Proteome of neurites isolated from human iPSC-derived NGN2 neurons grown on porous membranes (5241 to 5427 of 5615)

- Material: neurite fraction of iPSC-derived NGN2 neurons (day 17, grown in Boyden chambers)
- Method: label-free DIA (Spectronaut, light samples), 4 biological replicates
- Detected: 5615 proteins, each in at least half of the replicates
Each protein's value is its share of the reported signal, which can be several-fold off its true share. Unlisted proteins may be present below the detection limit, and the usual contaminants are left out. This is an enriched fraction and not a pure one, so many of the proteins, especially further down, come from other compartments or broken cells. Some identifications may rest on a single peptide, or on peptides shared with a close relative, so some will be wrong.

- MECP2 Methyl-CpG-binding protein 2	3.4 ppm, seen in 2 of 4
- DDX24 ATP-dependent RNA helicase DDX24	3.4 ppm, seen in 2 of 4
- SYT13 Synaptotagmin-13	3.4 ppm
- RANBP3 Ran-binding protein 3	3.4 ppm
- SPART Spartin	3.4 ppm, seen in 2 of 4
- SAFB2 Scaffold attachment factor B2	3.4 ppm, seen in 3 of 4
- PEX14 Peroxisomal membrane protein PEX14	3.4 ppm, seen in 3 of 4
- DDX41 Probable ATP-dependent RNA helicase DDX41	3.4 ppm, seen in 2 of 4
- EEIG2 EEIG family member 2	3.4 ppm, seen in 2 of 4
- SRSF10 Serine/arginine-rich splicing factor 10	3.3 ppm, seen in 2 of 4
- ABHD14A Protein ABHD14A	3.3 ppm, seen in 3 of 4
- BACH2 Transcription regulator protein BACH2	3.3 ppm, seen in 2 of 4
- MRPL10 Large ribosomal subunit protein uL10m	3.3 ppm, seen in 2 of 4
- GGCX Vitamin K-dependent gamma-carboxylase	3.3 ppm, seen in 3 of 4
- GOLGA4 Golgin subfamily A member 4	3.3 ppm, seen in 2 of 4
- MACROH2A2 Core histone macro-H2A.2	3.3 ppm, seen in 2 of 4
- PTDSS1 Phosphatidylserine synthase 1	3.3 ppm, seen in 2 of 4
- RPL23A Large ribosomal subunit protein uL23	3.3 ppm
- COG5 Conserved oligomeric Golgi complex subunit 5	3.3 ppm, seen in 2 of 4
- POFUT1 GDP-fucose protein O-fucosyltransferase 1	3.2 ppm, seen in 3 of 4
- ARHGAP28 Rho GTPase-activating protein 28	3.2 ppm, seen in 2 of 4
- NASP Nuclear autoantigenic sperm protein	3.2 ppm
- RICTOR Rapamycin-insensitive companion of mTOR	3.2 ppm
- MRM3 rRNA methyltransferase 3, mitochondrial	3.2 ppm, seen in 3 of 4
- ABHD4 (Lyso)-N-acylphosphatidylethanolamine lipase	3.2 ppm, seen in 2 of 4
- POLR2C DNA-directed RNA polymerase II subunit RPB3	3.2 ppm, seen in 3 of 4
- KCNAB2 Voltage-gated potassium channel subunit beta-2	3.2 ppm
- DCAF1 DDB1- and CUL4-associated factor 1	3.2 ppm, seen in 2 of 4
- PSIP1 PC4 and SFRS1-interacting protein	3.2 ppm, seen in 2 of 4
- PRPF3 U4/U6 small nuclear ribonucleoprotein Prp3	3.2 ppm, seen in 2 of 4
- EXTL2 Exostosin-like 2	3.1 ppm, seen in 2 of 4
- BLOC1S6 Biogenesis of lysosome-related organelles complex 1 subunit 6	3.1 ppm, seen in 2 of 4
- PPM1G Protein phosphatase 1G	3.1 ppm, seen in 2 of 4
- TPD52L1 Tumor protein D53	3.1 ppm, seen in 2 of 4
- VPS37A Vacuolar protein sorting-associated protein 37A	3.1 ppm
- BUD13 BUD13 homolog	3.1 ppm, seen in 2 of 4
- RBM17 Splicing factor 45	3.1 ppm, seen in 2 of 4
- SNAPIN SNARE-associated protein Snapin	3.1 ppm, seen in 3 of 4
- RHOG Rho-related GTP-binding protein RhoG	3.1 ppm
- RCHY1 RING finger and CHY zinc finger domain-containing protein 1	3 ppm, seen in 3 of 4
- MOB3A MOB kinase activator 3A	3 ppm
- TPX2 Targeting protein for Xklp2	3 ppm, seen in 2 of 4
- COX11 Cytochrome c oxidase assembly protein COX11, mitochondrial	3 ppm, seen in 2 of 4
- ISCA2 Iron-sulfur cluster assembly 2 homolog, mitochondrial	3 ppm, seen in 3 of 4
- MAP2K5 Dual specificity mitogen-activated protein kinase kinase 5	2.9 ppm
- HMCES Abasic site processing protein HMCES	2.9 ppm, seen in 3 of 4
- FANCD2 Fanconi anemia group D2 protein	2.9 ppm
- LUC7L2 Putative RNA-binding protein Luc7-like 2	2.9 ppm, seen in 3 of 4
- CRISPLD1 Cysteine-rich secretory protein LCCL domain-containing 1	2.9 ppm, seen in 3 of 4
- MOSPD3 Motile sperm domain-containing protein 3	2.9 ppm, seen in 3 of 4
- NADSYN1 Glutamine-dependent NAD(+) synthetase	2.9 ppm, seen in 2 of 4
- GATM Glycine amidinotransferase, mitochondrial	2.9 ppm
- LMAN1 Protein ERGIC-53	2.9 ppm, seen in 3 of 4
- GALM Galactose mutarotase	2.9 ppm, seen in 2 of 4
- CELF3 CUGBP Elav-like family member 3	2.9 ppm, seen in 2 of 4
- DNAJB12 DnaJ homolog subfamily B member 12	2.9 ppm, seen in 3 of 4
- MTRF1L Peptide chain release factor 1-like, mitochondrial	2.8 ppm, seen in 3 of 4
- TRMT5 tRNA (guanine(37)-N(1))-methyltransferase	2.8 ppm, seen in 3 of 4
- GEMIN5 Gem-associated protein 5	2.8 ppm
- PRICKLE2 Prickle-like protein 2	2.8 ppm, seen in 2 of 4
- CCDC28B Coiled-coil domain-containing protein 28B	2.8 ppm
- ABLIM3 Actin-binding LIM protein 3	2.8 ppm, seen in 3 of 4
- CAPN10 Calpain-10	2.8 ppm, seen in 2 of 4
- ATM Serine-protein kinase ATM	2.8 ppm, seen in 3 of 4
- MAGED4 Melanoma-associated antigen D4	2.8 ppm, seen in 3 of 4
- PSEN1/PSEN2 Presenilin-1	2.8 ppm, seen in 2 of 4
- ANP32B Acidic leucine-rich nuclear phosphoprotein 32 family member B	2.8 ppm, seen in 2 of 4
- SPTBN4 Spectrin beta chain, non-erythrocytic 4	2.8 ppm, seen in 2 of 4
- NUCB1 Nucleobindin-1	2.8 ppm
- SLC25A17 Peroxisomal membrane protein PMP34	2.7 ppm, seen in 2 of 4
- IK Protein Red	2.7 ppm, seen in 2 of 4
- LPIN1 Phosphatidate phosphatase LPIN1	2.7 ppm, seen in 2 of 4
- POLR2I DNA-directed RNA polymerase II subunit RPB9	2.7 ppm
- SNX11 Sorting nexin-11	2.7 ppm
- RPL32 Large ribosomal subunit protein eL32	2.7 ppm, seen in 2 of 4
- ZNF598 E3 ubiquitin-protein ligase ZNF598	2.7 ppm, seen in 3 of 4
- ZRSR2P1 U2 small nuclear ribonucleoprotein auxiliary factor 35 kDa subunit-related protein 1	2.6 ppm, seen in 2 of 4
- CCDC86 Coiled-coil domain-containing protein 86	2.6 ppm, seen in 2 of 4
- CA14 Carbonic anhydrase 14	2.6 ppm, seen in 2 of 4
- EMSY BRCA2-interacting transcriptional repressor EMSY	2.6 ppm, seen in 2 of 4
- GIGYF1 GRB10-interacting GYF protein 1	2.6 ppm, seen in 2 of 4
- CYBC1 Cytochrome b-245 chaperone 1	2.6 ppm, seen in 2 of 4
- POU2F1 POU domain, class 2, transcription factor 1	2.5 ppm, seen in 3 of 4
- EXOSC3 Exosome complex component RRP40	2.5 ppm, seen in 2 of 4
- TMEM41B Transmembrane protein 41B	2.5 ppm, seen in 3 of 4
- MTG1 Mitochondrial ribosome-associated GTPase 1	2.5 ppm
- METTL1 tRNA (guanine-N(7)-)-methyltransferase	2.5 ppm, seen in 2 of 4
- DYNC2LI1 Cytoplasmic dynein 2 light intermediate chain 1	2.5 ppm
- NFXL1 NF-X1-type zinc finger protein NFXL1	2.5 ppm
- SAE1 SUMO-activating enzyme subunit 1	2.5 ppm
- MORC3 MORC family CW-type zinc finger protein 3	2.5 ppm, seen in 3 of 4
- FKBP7 Peptidyl-prolyl cis-trans isomerase FKBP7	2.5 ppm, seen in 2 of 4
- MRPL57 Large ribosomal subunit protein mL63	2.5 ppm, seen in 2 of 4
- RNF213 E3 ubiquitin-protein ligase RNF213	2.4 ppm, seen in 3 of 4
- SNX33 Sorting nexin-33	2.4 ppm, seen in 2 of 4
- TIA1 Cytotoxic granule associated RNA binding protein TIA1	2.4 ppm, seen in 3 of 4
- COQ8B Atypical kinase COQ8B, mitochondrial	2.4 ppm, seen in 3 of 4
- DACH1 Dachshund homolog 1	2.4 ppm, seen in 2 of 4
- ECHDC2 Enoyl-CoA hydratase domain-containing protein 2, mitochondrial	2.4 ppm, seen in 2 of 4
- FTSJ3 pre-rRNA 2'-O-ribose RNA methyltransferase FTSJ3	2.4 ppm, seen in 2 of 4
- ERCC3 General transcription and DNA repair factor IIH helicase/translocase subunit XPB	2.4 ppm, seen in 2 of 4
- SNRNP40 U5 small nuclear ribonucleoprotein 40 kDa protein	2.4 ppm, seen in 2 of 4
- SCAF11 Protein SCAF11	2.4 ppm, seen in 2 of 4
- MKLN1 Muskelin	2.3 ppm, seen in 2 of 4
- WDR75 WD repeat-containing protein 75	2.3 ppm, seen in 2 of 4
- TSPAN14 Tetraspanin-14	2.3 ppm, seen in 3 of 4
- MTO1 5-taurinomethyluridine-[tRNA] synthase subunit MTO1, mitochondrial	2.3 ppm, seen in 2 of 4
- HLA-B HLA class I histocompatibility antigen, B alpha chain	2.3 ppm, seen in 2 of 4
- EHMT2 Histone-lysine N-methyltransferase EHMT2	2.3 ppm, seen in 2 of 4
- DNAJC30 DnaJ homolog subfamily C member 30, mitochondrial	2.3 ppm, seen in 3 of 4
- STS Steryl-sulfatase	2.3 ppm, seen in 2 of 4
- NTNG1 Netrin-G1	2.3 ppm
- USP13 Ubiquitin carboxyl-terminal hydrolase 13	2.2 ppm, seen in 2 of 4
- NHLRC3 NHL repeat-containing protein 3	2.2 ppm, seen in 2 of 4
- TFB2M Dimethyladenosine transferase 2, mitochondrial	2.2 ppm, seen in 3 of 4
- PAPSS1 Bifunctional 3'-phosphoadenosine 5'-phosphosulfate synthase 1	2.2 ppm, seen in 2 of 4
- STX18 Syntaxin-18	2.2 ppm
- DNTTIP2 Deoxynucleotidyltransferase terminal-interacting protein 2	2.2 ppm, seen in 2 of 4
- FUT8 Alpha-(1,6)-fucosyltransferase	2.2 ppm, seen in 2 of 4
- CYB561 Transmembrane ascorbate-dependent reductase CYB561	2.2 ppm
- BUD31 Protein BUD31 homolog	2.1 ppm, seen in 2 of 4
- DOCK1 Dedicator of cytokinesis protein 1	2.1 ppm, seen in 2 of 4
- CDC37L1 Hsp90 co-chaperone Cdc37-like 1	2.1 ppm, seen in 2 of 4
- MRE11 Double-strand break repair protein MRE11	2.1 ppm, seen in 2 of 4
- CHAF1B Chromatin assembly factor 1 subunit B	2.1 ppm, seen in 2 of 4
- VAMP1 Vesicle-associated membrane protein 1	2.1 ppm, seen in 2 of 4
- OGFRL1 Opioid growth factor receptor-like protein 1	2.1 ppm, seen in 2 of 4
- PAPOLG Poly(A) polymerase gamma	2 ppm, seen in 2 of 4
- ZFYVE16 Zinc finger FYVE domain-containing protein 16	2 ppm, seen in 2 of 4
- PEX16 Peroxisomal membrane protein PEX16	2 ppm, seen in 3 of 4
- DGCR2 Integral membrane protein DGCR2/IDD	2 ppm, seen in 2 of 4
- HNRNPF Heterogeneous nuclear ribonucleoprotein F	2 ppm, seen in 2 of 4
- TRIM9 E3 ubiquitin-protein ligase TRIM9	2 ppm, seen in 2 of 4
- LLPH Protein LLP homolog	2 ppm, seen in 3 of 4
- NUP205 Nuclear pore complex protein Nup205	2 ppm, seen in 3 of 4
- CHD2 Chromodomain-helicase-DNA-binding protein 2	2 ppm, seen in 2 of 4
- NPM3 Nucleoplasmin-3	1.9 ppm, seen in 3 of 4
- UBL7 Ubiquitin-like protein 7	1.9 ppm, seen in 2 of 4
- PTPN2 Tyrosine-protein phosphatase non-receptor type 2	1.9 ppm, seen in 2 of 4
- CYB561D2 Transmembrane reductase CYB561D2	1.9 ppm, seen in 2 of 4
- UTP6 U3 small nucleolar RNA-associated protein 6 homolog	1.9 ppm, seen in 2 of 4
- C8orf33 UPF0488 protein C8orf33	1.9 ppm, seen in 2 of 4
- PJA1 E3 ubiquitin-protein ligase Praja-1	1.9 ppm, seen in 3 of 4
- PRCC Proline-rich protein PRCC	1.9 ppm, seen in 2 of 4
- CALCOCO1 Calcium-binding and coiled-coil domain-containing protein 1	1.9 ppm, seen in 2 of 4
- ARAF Serine/threonine-protein kinase A-Raf	1.9 ppm, seen in 3 of 4
- RBM4B RNA-binding protein 4B	1.9 ppm, seen in 3 of 4
- GTF2H3 General transcription factor IIH subunit 3	1.9 ppm, seen in 2 of 4
- PSMG3 Proteasome assembly chaperone 3	1.9 ppm, seen in 2 of 4
- GPAT3 Glycerol-3-phosphate acyltransferase 3	1.8 ppm, seen in 2 of 4
- TRIM22 E3 ubiquitin-protein ligase TRIM22	1.8 ppm, seen in 2 of 4
- ALG6 Dolichyl pyrophosphate Man9GlcNAc2 alpha-1,3-glucosyltransferase	1.8 ppm, seen in 2 of 4
- CDH3 Cadherin-3	1.8 ppm, seen in 2 of 4
- SLC25A36 Solute carrier family 25 member 36	1.8 ppm, seen in 2 of 4
- PET100 Protein PET100 homolog, mitochondrial	1.8 ppm, seen in 2 of 4
- KLHDC8B Kelch domain-containing protein 8B	1.8 ppm, seen in 2 of 4
- GOLGA5 Golgin subfamily A member 5	1.8 ppm, seen in 2 of 4
- NBEAL1 Neurobeachin-like protein 1	1.8 ppm, seen in 2 of 4
- MYO9B Unconventional myosin-IXb	1.8 ppm, seen in 2 of 4
- ADI1 Acireductone dioxygenase	1.7 ppm, seen in 3 of 4
- KRT7 Keratin, type II cytoskeletal 7	1.7 ppm, seen in 2 of 4
- SLC1A1 Excitatory amino acid transporter 3	1.7 ppm, seen in 2 of 4
- PDE10A cAMP and cAMP-inhibited cGMP 3',5'-cyclic phosphodiesterase 10A	1.7 ppm, seen in 2 of 4
- ZC3HAV1L Zinc finger CCCH-type antiviral protein 1-like	1.7 ppm, seen in 2 of 4
- MTM1 Myotubularin	1.7 ppm, seen in 2 of 4
- SAFB Scaffold attachment factor B1	1.7 ppm
- PTCD1 Pentatricopeptide repeat-containing protein 1, mitochondrial	1.7 ppm, seen in 2 of 4
- DNMT3A DNA (cytosine-5)-methyltransferase 3A	1.7 ppm
- VPS9D1 VPS9 domain-containing protein 1	1.6 ppm, seen in 2 of 4
- TTI2 TELO2-interacting protein 2	1.6 ppm, seen in 2 of 4
- ATL3 Atlastin-3	1.6 ppm, seen in 2 of 4
- DENND1A DENN domain-containing protein 1A	1.6 ppm, seen in 2 of 4
- STRBP Spermatid perinuclear RNA-binding protein	1.6 ppm, seen in 2 of 4
- SLC1A3 Excitatory amino acid transporter 1	1.6 ppm, seen in 2 of 4
- STAT2 Signal transducer and activator of transcription 2	1.5 ppm, seen in 2 of 4
- SQLE Squalene monooxygenase	1.5 ppm, seen in 2 of 4
- SLC39A7 Zinc transporter SLC39A7	1.5 ppm, seen in 2 of 4
- PAN3 PAN2-PAN3 deadenylation complex subunit PAN3	1.5 ppm, seen in 2 of 4
- HMGN2 Non-histone chromosomal protein HMG-17	1.5 ppm, seen in 3 of 4
- GRIK2 Glutamate receptor ionotropic, kainate 2	1.5 ppm, seen in 2 of 4
- MLF2 Myeloid leukemia factor 2	1.4 ppm, seen in 2 of 4
- ADAR Double-stranded RNA-specific adenosine deaminase	1.4 ppm, seen in 2 of 4
- QSOX2 Sulfhydryl oxidase 2	1.4 ppm, seen in 2 of 4
- MACO1 Macoilin	1.4 ppm, seen in 2 of 4
- DMGDH Dimethylglycine dehydrogenase, mitochondrial	1.4 ppm, seen in 2 of 4
- ERCC6L DNA excision repair protein ERCC-6-like	1.4 ppm, seen in 2 of 4
- DECR2 Peroxisomal 2,4-dienoyl-CoA reductase [(3E)-enoyl-CoA-producing]	1.4 ppm, seen in 2 of 4